## Saccharomyces cerevisiae PMT2 (Dolichyl-phosphate-mannose--protein mannosyltransferase 2) [P31382]

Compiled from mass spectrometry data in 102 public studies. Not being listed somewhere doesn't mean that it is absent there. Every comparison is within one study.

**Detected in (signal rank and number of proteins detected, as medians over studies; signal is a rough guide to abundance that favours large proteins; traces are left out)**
cultured cells [no. 660 of 3100 (78 studies, middle half 480 to 890)]
colonies [no. 780 of 2500 (1 study)]
meiotic cells [no. 880 of 2600 (1 study)]

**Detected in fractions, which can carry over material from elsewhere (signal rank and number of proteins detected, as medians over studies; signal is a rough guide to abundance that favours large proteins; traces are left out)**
cultured cells, ER membranes, Elo3 immunoisolation [no. 22 of 2100 (1 study)]
cultured cells, ER membranes, Rtn1 immunoisolation [no. 23 of 1600 (1 study)]
cultured cells, vacuolar membrane [no. 41 of 2600 (1 study)]
cultured cells, carbonate-washed membranes [no. 99 of 2900 (1 study)]
cultured cells, 6,000 g pellet [no. 140 of 4000 (1 study)]
cultured cells, 3,000 g pellet [no. 220 of 3900 (1 study)]
cultured cells, vacuoles [no. 150 of 1600 (4 studies, 120 to 340)]
cultured cells, 1,000 g pellet [no. 240 of 3900 (1 study)]
cultured cells, 12,000 g pellet [no. 250 of 3600 (1 study)]
cultured cells, insoluble fraction [no. 310 of 3000 (2 studies, 220 to 400)]
cultured cells, nucleus [no. 360 of 3400 (2 studies, 98 to 620)]
cultured cells, soluble fraction [no. 270 of 1800 (1 study)]
cultured cells, crude membranes [no. 410 of 3500 (1 study)]
cultured cells, mitochondria [no. 400 of 2800 (5 studies, 140 to 640)]
cultured cells, ribosomes [no. 430 of 1900 (1 study)]
cultured cells, 24,000 g pellet [no. 700 of 3400 (1 study)]
cultured cells, chromatin [no. 1100 of 4300 (2 studies, 930 to 1300)]

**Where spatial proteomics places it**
endoplasmic reticulum [yeast cells]

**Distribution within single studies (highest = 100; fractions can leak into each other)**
fractions of cultured cells: ER membranes, Rtn1 immunoisolation 100, carbonate-washed membranes 19, crude membranes 8, whole 3
fractions of cultured cells: 100 kDa filter retentate 100, 50 kDa filter retentate 10, 30 kDa filter retentate 10
fractions of cultured cells: 6,000 g pellet 100, 3,000 g pellet 84, 1,000 g pellet 71, 12,000 g pellet 44, down to 78,000 g pellet 1

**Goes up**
tunicamycin (4 h) vs untreated, in wild-type Saccharomyces cerevisiae cells grown in SCD medium: 2-fold (n=4)
tunicamycin (4 h) vs untreated, in rpn4 deletion cells, in wild-type Saccharomyces cerevisiae cells grown in SCD medium: 1.6-fold (n=4)
nitrogen limitation (C/N 30) vs carbon limitation, in Saccharomyces cerevisiae chemostat cultures at dilution rate 0.2 per hour: 1.9-fold (n=2)
nitrogen limitation (C/N 50) vs carbon limitation, in Saccharomyces cerevisiae chemostat cultures at dilution rate 0.2 per hour: 2.2-fold (n=2)
nitrogen limitation (C/N 115) vs carbon limitation, in Saccharomyces cerevisiae chemostat cultures at dilution rate 0.2 per hour: 2.2-fold (n=2)
37 °C for 60 min vs 25 °C, wild type, in Saccharomyces cerevisiae cells: 1.8-fold (n=3)

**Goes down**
desiccated and rehydrated soluble fraction vs total lysate, in clarified lysate of Saccharomyces cerevisiae BY4742 cells from log-phase culture: 5.1-fold (n=3)

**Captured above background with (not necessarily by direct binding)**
His-Hsc82 pull-down vs untagged strain pull-down, in cobalt-affinity pull-downs from UV-irradiated Saccharomyces cerevisiae W303 cells: 2.9-fold (n=3)
Cdc48-FLAG pull-down vs untagged control, at 48 h of growth, in anti-FLAG pull-downs from Saccharomyces cerevisiae cells: 2.2-fold (n=4)
ALFA-tagged Lcb1 pull-down vs untagged control pull-down, in anti-ALFA pull-downs from Saccharomyces cerevisiae cells: 6.6-fold (n=3)

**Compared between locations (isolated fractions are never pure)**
Elo3-isolated ER membranes vs whole cell lysate, in Saccharomyces cerevisiae cells expressing Elo3 bait grown in SCD complete medium: 31-fold higher (n=3)
Rtn1-isolated ER membranes vs whole cell lysate, in Saccharomyces cerevisiae cells expressing Rtn1 bait grown in SCD complete medium: 23-fold higher (n=3)

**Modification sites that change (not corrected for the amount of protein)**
S32 phosphorylation (P31382): starvation vs exponential growth, in Saccharomyces cerevisiae BY4741 cells: 2.3-fold lower (n=2)
S38 phosphorylation (P31382): 8 days of starvation vs exponential growth, both untreated, in Saccharomyces cerevisiae cells grown in SD medium: 4.7-fold lower (n=3)
S38 phosphorylation (P31382): starvation vs exponential growth, in Saccharomyces cerevisiae BY4741 cells: 4.6-fold lower (n=2)
S39 phosphorylation (P31382): 8 days of starvation vs exponential growth, both untreated, in Saccharomyces cerevisiae cells grown in SD medium: 4.7-fold lower (n=3)
S39 phosphorylation (P31382): starvation vs exponential growth, in Saccharomyces cerevisiae BY4741 cells: 4.7-fold lower (n=2)